**Chlorocebus sabaeus FAM3C Family with sequence similarity 3 member C [A0A0D9RE10]**

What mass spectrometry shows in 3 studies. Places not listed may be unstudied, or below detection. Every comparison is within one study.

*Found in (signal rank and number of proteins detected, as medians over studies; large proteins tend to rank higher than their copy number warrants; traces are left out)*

- Vero E6 cells  rank 2100 of 6100 (1 study)
- Vero E6 cells (Chlorocebus sabaeus with Severe acute respiratory syndrome coronavirus 2)  rank 2700 of 5300 (2 studies, 2500 to 2900)
- COS-7 cells  rank 3600 of 7900 (1 study)

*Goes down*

- Vero E6 African green monkey kidney cells; SARS-CoV-2 infection (24 h) vs mock: 1.4-fold (n=3)